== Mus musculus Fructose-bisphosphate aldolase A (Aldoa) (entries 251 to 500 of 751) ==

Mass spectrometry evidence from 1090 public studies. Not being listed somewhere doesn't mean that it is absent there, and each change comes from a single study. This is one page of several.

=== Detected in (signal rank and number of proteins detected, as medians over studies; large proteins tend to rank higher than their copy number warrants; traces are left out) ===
* microglia [rank 100 of 5600 (10 studies, middle half 86 to 120)]
* late 2-cell embryo [rank 97 of 5200 (2 studies, 55 to 140)]
* preMegE bone marrow progenitors [rank 88 of 4200 (1 study)]
* 1-cell embryo [rank 61 of 2000 (2 studies, 54 to 68)]
* lung [rank 97 of 5000 (20 studies, middle half 66 to 160)]
* aorta [rank 72 of 2800 (6 studies, 60 to 200)]
* 4-cell embryo [rank 57 of 1700 (4 studies, 50 to 68)]
* skeletal muscle fibers [rank 53 of 1500 (3 studies, 34 to 220)]
* submandibular gland [rank 86 of 3900 (1 study)]
* splenic CD4+ T cells [rank 57 of 1700 (1 study)]
* liver endothelial cells [rank 89 of 4100 (1 study)]
* skin [rank 72 of 2600 (4 studies, 41 to 87)]
* forepaw [rank 83 of 3500 (1 study)]
* morula [rank 70 of 2400 (4 studies, 52 to 83)]
* late 1-cell embryo [rank 100 of 5200 (2 studies, 58 to 150)]
* 8-cell embryo [rank 62 of 1900 (4 studies, 58 to 68)]
* colon secretory progenitor cells [rank 48 of 1100 (1 study)]
* hippocampal slice culture [rank 60 of 1800 (1 study)]
* fibroblasts [rank 120 of 6400 (2 studies, 110 to 120)]
* aortic root [rank 72 of 2400 (1 study)]
* 2-cell embryo [rank 63 of 1800 (2 studies, 56 to 70)]
* thymus [rank 130 of 7800 (3 studies, 56 to 150)]
* KPK cells [rank 90 of 3700 (1 study)]
* colon crypt stem cells [rank 60 of 1600 (1 study)]
* MII oocytes [rank 92 of 3800 (4 studies, 58 to 160)]
* cortical neurons (Mus musculus with West Nile virus) [rank 110 of 4800 (1 study)]
* MEF cells [rank 110 of 5100 (1 study)]
* E0771 cells [rank 120 of 6000 (1 study)]
* primary myoblasts [rank 110 of 5000 (2 studies, 98 to 120)]
* naive CD4+ T cells [rank 92 of 3500 (4 studies, 54 to 330)]
* thoracic aorta [rank 100 of 4400 (2 studies, 78 to 130)]
* seminal vesicle [rank 37 of 560 (1 study)]
* pancreatic epithelial cells [rank 120 of 5400 (1 study)]
* J774A.1 macrophages [rank 16 of 98 (1 study)]
* preCFU-E bone marrow progenitors [rank 110 of 4400 (1 study)]
* metaphase II oocytes [rank 67 of 1600 (1 study)]
* J774A.1 cells [rank 95 of 3200 (2 studies, 19 to 170)]
* synovial fluid [rank 75 of 2000 (1 study)]
* podocytes [rank 130 of 5500 (2 studies, 72 to 180)]
* Hepa 1-6 cells [rank 130 of 6100 (2 studies, 12 to 260)]
* brain endothelial cells [rank 95 of 3100 (7 studies, 36 to 240)]
* kidney [rank 120 of 4800 (28 studies, middle half 84 to 170)]
* colon epithelial cells [rank 120 of 4700 (5 studies, 40 to 260)]
* femur [rank 110 of 3700 (2 studies, 97 to 120)]
* cardiomyocytes [rank 70 of 1600 (4 studies, 60 to 100)]
* colon tuft cells [rank 52 of 830 (1 study)]
* brain interstitial fluid [rank 41 of 510 (1 study)]
* sperm [rank 120 of 4200 (3 studies, 29 to 150)]
* alveolar type 2 cells [rank 120 of 3700 (1 study)]
* small intestine [rank 150 of 6000 (2 studies, 110 to 190)]
* somatosensory cortex [rank 31 of 250 (1 study)]
* inhibitory forebrain neurons [rank 120 of 3800 (1 study)]
* splenic red pulp macrophages [rank 160 of 6400 (1 study)]
* calvaria [rank 140 of 4600 (1 study)]
* superior mesenteric artery [rank 100 of 2400 (1 study)]
* N9 microglia [rank 160 of 6300 (1 study)]
* carotid artery [rank 36 of 300 (1 study)]
* C2C12 myotubes [rank 130 of 3800 (3 studies, 41 to 130)]
* neocortex [rank 160 of 5100 (1 study)]
* oocytes and preimplantation embryos [rank 120 of 2600 (1 study)]
* pre-B cells [rank 130 of 3000 (2 studies, 35 to 220)]
* reticulocytes [rank 100 of 2000 (1 study)]
* mIMCD-3 cells [rank 170 of 5100 (2 studies, 110 to 220)]
* cortical GFP-negative cells [rank 150 of 3900 (2 studies, 110 to 180)]
* colon (Mus musculus with Citrobacter rodentium) [rank 160 of 4700 (1 study)]
* saliva [rank 120 of 2700 (1 study)]
* naive CD8+ T cells [rank 160 of 4700 (2 studies, 91 to 240)]
* Paneth cells (Mus musculus with Salmonella enterica) [rank 170 of 4600 (1 study)]
* Paneth cells [rank 170 of 4600 (1 study)]
* embryonic cerebral cortex [rank 200 of 6200 (2 studies, 110 to 290)]
* tendon [rank 120 of 2300 (3 studies, 29 to 140)]
* aortic arch [rank 110 of 1700 (3 studies, 50 to 110)]
* oocytes [rank 120 of 2000 (8 studies, middle half 100 to 150)]
* cortical astrocytes [rank 170 of 3900 (2 studies, 16 to 320)]
* hepatocellular carcinoma tumor [rank 90 of 1100 (1 study)]
* efferent mesenteric lymph [rank 51 of 350 (1 study)]
* hematopoietic stem cells [rank 110 of 1500 (3 studies, 43 to 150)]
* spinal cord stem cell cultures [rank 200 of 4900 (1 study)]
* Pfa1 embryonic fibroblasts [rank 130 of 1900 (1 study)]
* pancreas [rank 210 of 4800 (4 studies, 93 to 290)]
* lineage-negative bone marrow cells [rank 200 of 4000 (1 study)]
* bone marrow myeloid cells [rank 54 of 300 (1 study)]
* liver-recruited macrophages [rank 220 of 4600 (1 study)]
* lens fiber cells [rank 150 of 2300 (1 study)]
* blood plasma (Mus musculus with Candida albicans) [rank 71 of 450 (1 study)]
* bone marrow pro/pre-B cells [rank 220 of 4200 (1 study)]
* small intestine epithelium [rank 230 of 4200 (2 studies, 160 to 300)]
* bone marrow stromal cells [rank 100 of 800 (1 study)]
* skeletal muscle endothelial cells [rank 100 of 810 (1 study)]
* dorsal root ganglion macrophages [rank 160 of 1900 (1 study)]
* gastric epithelial cells [rank 250 of 4400 (1 study)]
* cardiac endothelial cells [rank 180 of 2100 (1 study)]
* cerebrospinal fluid [rank 110 of 710 (7 studies, 80 to 160)]
* spermatocytes [rank 330 of 7000 (1 study)]
* trachea [rank 140 of 1300 (1 study)]
* humerus [rank 64 of 240 (1 study)]
* peritoneal fluid [rank 52 of 160 (1 study)]
* ascites [rank 160 of 1500 (2 studies, 140 to 180)]
* embryo head [rank 370 of 7400 (1 study)]
* cortical cultures [rank 230 of 2700 (2 studies, 44 to 420)]
* small mesenteric artery [rank 150 of 1100 (1 study)]
* pancreatic beta cells [rank 240 of 2700 (2 studies, 120 to 350)]
* lung endothelial cells [rank 140 of 900 (1 study)]
* tear fluid [rank 170 of 1300 (2 studies, 130 to 210)]
* middle cerebral artery [rank 160 of 1100 (1 study)]
* NSC-34 cells [rank 390 of 6300 (1 study)]
* amniotic fluid [rank 110 of 530 (1 study)]
* cornea (Mus musculus with Homo sapiens) [rank 140 of 830 (1 study)]
* heart endothelial cells [rank 140 of 820 (1 study)]
* cornea [rank 160 of 1000 (2 studies, 140 to 190)]
* seminal vesicle fluid [rank 120 of 530 (2 studies, 74 to 170)]
* lacrimal gland [rank 210 of 1500 (1 study)]
* bronchoalveolar lavage fluid [rank 100 of 320 (5 studies, 67 to 150)]
* intestinal dendritic cells [rank 140 of 580 (1 study)]
* colon epithelium (Mus musculus with Citrobacter rodentium) [rank 470 of 6300 (1 study)]
* J774A.1 cells (Mus musculus with Mycobacterium smegmatis) [rank 130 of 430 (1 study)]
* cecal submucosal edema [rank 280 of 2100 (1 study)]
* KP-1 cells [rank 390 of 3600 (1 study)]
* gonadal white adipose tissue [rank 220 of 1000 (1 study)]
* type II pneumocytes [rank 270 of 1600 (1 study)]
* urinary catheter (Mus musculus with Enterococcus faecalis) [rank 79 of 140 (1 study)]
* primary hepatocytes [rank 490 of 4900 (2 studies, 330 to 660)]
* blood serum [rank 170 of 520 (5 studies, 67 to 240)]
* liver [rank 550 of 4500 (91 studies, middle half 410 to 800)]
* periodontal ligament [rank 180 of 500 (1 study)]
* round spermatids [rank 680 of 6100 (2 studies, 300 to 1100)]
* urine [rank 230 of 640 (3 studies, 180 to 320)]
* feces (microbial community with Mus musculus) [rank 270 of 750 (1 study)]
* afferent mesenteric lymph [rank 180 of 330 (1 study)]
* intestinal crypts [rank 640 of 3800 (2 studies, 380 to 900)]
* blood plasma [rank 280 of 630 (14 studies, middle half 150 to 310)]
* pancreatic ductal adenocarcinoma xenograft (Homo sapiens with Mus musculus) [rank 650 of 2800 (1 study)]
* cecal contents (microbial community with Mus musculus) [rank 540 of 1800 (1 study)]
* hepatocytes [rank 940 of 5300 (4 studies, 380 to 2000)]
* cerebral microvessels [rank 780 of 2300 (1 study)]
* mammary xenograft tumor (Homo sapiens with Mus musculus) [rank 3100 of 8100 (1 study)]

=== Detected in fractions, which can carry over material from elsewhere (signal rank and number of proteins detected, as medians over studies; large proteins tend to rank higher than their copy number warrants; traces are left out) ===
* cancer-associated fibroblasts, culture medium [rank 3 of 3400 (1 study)]
* skeletal muscle, cytosol [rank 3 of 1500 (1 study)]
* MIN6 cells, culture medium [rank 3 of 1100 (1 study)]
* bone marrow-derived macrophages, culture medium [rank 4 of 1200 (1 study)]
* gastrocnemius muscle, soluble fraction [rank 8 of 4300 (1 study)]
* cytotoxic T cells, culture medium [rank 4 of 1000 (1 study)]
* bone marrow c-Kit+ cells, culture medium [rank 5 of 1000 (1 study)]
* cortical neurons, membranes [rank 7 of 1900 (1 study)]
* retina outer nuclear layer, outer nuclear layer [rank 10 of 3200 (1 study)]
* retina photoreceptor segments, photoreceptor segments [rank 10 of 3000 (1 study)]
* skeletal muscle, soluble fraction [rank 11 of 3100 (1 study)]
* MH-S cells, extracellular vesicles [rank 14 of 4300 (1 study)]
* brain, ribosomes [rank 4 of 340 (1 study)]
* cortical neuron neurites, neurites [rank 15 of 4500 (1 study)]
* hippocampus, soluble fraction [rank 9 of 1500 (1 study)]
* cerebral cortex, synaptosomes [rank 20 of 6400 (2 studies, 13 to 26)]
* cortical neuron soma, soma [rank 19 of 5800 (1 study)]
* brain, synaptic vesicles [rank 14 of 3100 (1 study)]
* brain, synaptosomes [rank 11 of 1800 (1 study)]
* hippocampus, cytosol [rank 23 of 7800 (1 study)]
* Tm1 cells, culture medium [rank 9 of 940 (1 study)]
* small intestinal epithelial cells, cytosol [rank 22 of 4900 (1 study)]
* striatum, synaptic membranes [rank 16 of 2700 (2 studies, 15 to 18)]
* cerebral cortex, cytosol [rank 29 of 8200 (1 study)]
* cerebellar neurons, axons [rank 11 of 1100 (1 study)]
* RAW264.7 cells, culture medium [rank 9 of 680 (1 study)]
* brain, synaptoneurosomes [rank 23 of 4300 (1 study)]
* hippocampus, synaptic membranes [rank 19 of 2900 (1 study)]
* inferior colliculus, synaptosome-enriched P2 fraction [rank 25 of 4700 (1 study)]
* embryonic stem cells, cytosol [rank 21 of 3300 (1 study)]
* cerebral cortex, synaptic fraction [rank 15 of 1700 (1 study)]
* Melan-a cells, culture medium [rank 11 of 850 (1 study)]
* prefrontal cortex, synaptic membranes [rank 21 of 3100 (1 study)]
* C2C12 cells, cytoplasm [rank 32 of 6900 (1 study)]
* bone marrow, cytoplasm [rank 33 of 7300 (1 study)]
* skeletal muscle, myofibrillar fraction [rank 13 of 1100 (1 study)]
* T-cell blasts, T-cell immunological synaptosomes [rank 23 of 3300 (1 study)]
* cerebral cortex, synaptoneurosomes [rank 30 of 5500 (2 studies, 18 to 43)]
* cortical neurons, axons [rank 15 of 1100 (1 study)]
* triceps brachii muscle, soluble fraction [rank 12 of 720 (1 study)]
* dental epithelium, nucleus [rank 21 of 2000 (1 study)]
* embryonic fibroblasts, membranes [rank 29 of 3700 (1 study)]
* brain, membranes [rank 29 of 3700 (4 studies, 9 to 84)]
* striatum synaptosomes, synaptosomes [rank 25 of 2500 (1 study)]
* T-cell blasts, exosomes [rank 30 of 3100 (1 study)]
* cortical cultures, culture medium (Mus musculus with Human alphaherpesvirus 1) [rank 28 of 2600 (1 study)]
* hippocampus, synaptosomes [rank 35 of 3900 (6 studies, 11 to 110)]
* mesothelial cells, cytosol [rank 37 of 4200 (1 study)]
* bone marrow neutrophils, neutrophil extracellular traps [rank 39 of 4600 (1 study)]
* gonadal white adipocytes, culture medium [rank 50 of 6900 (1 study)]
* primary myoblasts, cytoplasm [rank 38 of 3800 (1 study)]
* lung, nuclear extract [rank 53 of 7400 (1 study)]
* synaptosomes [rank 30 of 2300 (2 studies, 25 to 36)]
* astrocytes, culture medium [rank 39 of 3400 (1 study)]
* bone marrow neutrophils, neutrophil extracellular traps (Mus musculus with SFTS virus) [rank 45 of 4200 (1 study)]
* pancreatic cancer cells, culture medium [rank 38 of 2800 (1 study)]
* cerebellum, synaptic membranes [rank 40 of 3000 (1 study)]
* striatum, extracellular vesicles [rank 21 of 790 (1 study)]
* embryonic fibroblasts, chromatin gradient fraction 5 [rank 18 of 570 (1 study)]
* bone marrow-derived macrophages, extracellular vesicles [rank 22 of 830 (1 study)]
* stem cells, chromatin [rank 50 of 4300 (1 study)]
* fibroblasts, culture medium [rank 34 of 1900 (2 studies, 18 to 49)]
* striatum, synaptosomes [rank 68 of 7800 (1 study)]
* hippocampus, FACS-sorted mossy fiber synaptosomes [rank 39 of 2400 (1 study)]
* hippocampus, P2 membrane fraction [rank 43 of 2900 (1 study)]
* cortical cultures, culture medium [rank 40 of 2500 (1 study)]
* SCLC cells, extracellular vesicles [rank 40 of 2300 (1 study)]
* mast cells, secretome [rank 16 of 340 (1 study)]
* brain, extracellular vesicles [rank 36 of 1700 (4 studies, 19 to 92)]
* spleen macrophages, culture medium [rank 15 of 280 (1 study)]
* embryonic fibroblasts, culture medium [rank 44 of 2300 (2 studies, 37 to 50)]
* brain endothelial cells, extracellular vesicles [rank 65 of 4900 (1 study)]
* intestinal organoids, mitochondria [rank 48 of 2700 (1 study)]
* striatum, crude synaptosomes [rank 28 of 830 (1 study)]
* sciatic nerve, myelin [rank 31 of 1000 (1 study)]
* cytotoxic T cells, extracellular vesicles [rank 32 of 1100 (2 studies, 28 to 36)]
* brain, mitochondria [rank 49 of 2400 (3 studies, 34 to 200)]
* small intestine, extracellular vesicles [rank 31 of 900 (1 study)]
* Renca cells, extracellular vesicles [rank 30 of 840 (1 study)]
* skeletal muscle, integral membranes [rank 36 of 1100 (1 study)]
* skeletal muscle, insoluble fraction [rank 46 of 1800 (1 study)]
* heart left ventricle, soluble fraction [rank 68 of 3800 (1 study)]
* frontal cortex, synaptosomes [rank 61 of 3000 (1 study)]
* C2C12 myotubes, culture medium [rank 39 of 1200 (1 study)]
* embryonic fibroblasts, cytoplasm [rank 53 of 2000 (1 study)]
* spinal cord, insoluble fraction [rank 75 of 3800 (1 study)]
* mast cell intracellular traps, secretome [rank 26 of 440 (1 study)]
* 4T1 cells, extracellular vesicles [rank 41 of 1100 (1 study)]
* brain endothelial cells, culture medium [rank 56 of 2000 (1 study)]
* triceps brachii muscle, myofibrillar fraction [rank 28 of 460 (1 study)]
* E0771 LM2 cells, plasma membrane [rank 77 of 3300 (1 study)]
* iKras PDAC cells, OOPS organic phase [rank 70 of 2600 (1 study)]
* striatum, synaptic mitochondria [rank 44 of 1000 (1 study)]
* small intestinal epithelial cells, membranes [rank 110 of 6400 (1 study)]
* heart, decellularized extracellular matrix [rank 73 of 2600 (1 study)]
* forebrain, integral membranes [rank 64 of 1900 (1 study)]
* kidney, nuclear extract [rank 120 of 7200 (1 study)]
* MC38 cells, culture medium [rank 61 of 1800 (1 study)]
* 3T3-L1 adipocytes, lipid droplets [rank 9 of 34 (1 study)]
* mesothelial cells, membranes [rank 130 of 6000 (1 study)]
* heart, membranes [rank 100 of 3800 (2 studies, 67 to 140)]
* hippocampus, plaque penumbra 2 [rank 37 of 440 (1 study)]
* retina, membranes [rank 92 of 2600 (2 studies, 24 to 160)]
* HCA1 hepatocellular carcinoma cells, extracellular vesicles [rank 45 of 560 (1 study)]
* dermal microvascular endothelial cells, extracellular vesicles [rank 110 of 3300 (1 study)]
* 4T1 cells, small extracellular vesicles [rank 110 of 3300 (2 studies, 46 to 180)]
* MC3T3-E1 cells, matrix vesicles [rank 80 of 1600 (1 study)]
* 3T3-J2 fibroblasts, culture medium [rank 67 of 1100 (1 study)]
* bone marrow, membranes [rank 190 of 8500 (1 study)]
* Neuro-2a cells, soluble fraction [rank 74 of 1300 (1 study)]
* primary neurons, culture medium [rank 48 of 470 (1 study)]
* GT1-7 cells, light organelle pellet [rank 130 of 3500 (1 study)]
* tail tendon, soluble fraction [rank 120 of 2600 (1 study)]
* lung, soluble fraction [rank 100 of 1900 (1 study)]